**LOC100818233 (Osmotin-like protein) in Glycine max [I1LQR8]**

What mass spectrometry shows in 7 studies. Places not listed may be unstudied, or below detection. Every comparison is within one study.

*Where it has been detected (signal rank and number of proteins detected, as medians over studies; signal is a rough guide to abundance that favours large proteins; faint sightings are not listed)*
- miso (microbial community with Glycine max); no. 130 of 1200 (1 study)
- seed; no. 240 of 3500 (1 study)
- tempeh (microbial community with Glycine max); no. 180 of 1100 (1 study)
- alternative protein food; no. 380 of 4300 (1 study)
- radicle; no. 350 of 3100 (1 study)
- leaf; no. 970 of 4500 (2 studies, 570 to 1400)
- root; no. 1100 of 5500 (1 study)

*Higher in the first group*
- roots including hypocotyl of 4-day-old soybean seedlings, cultivar Enrei | flooding (2 days) vs non-flooded, in wild type | 1.6-fold (n=3)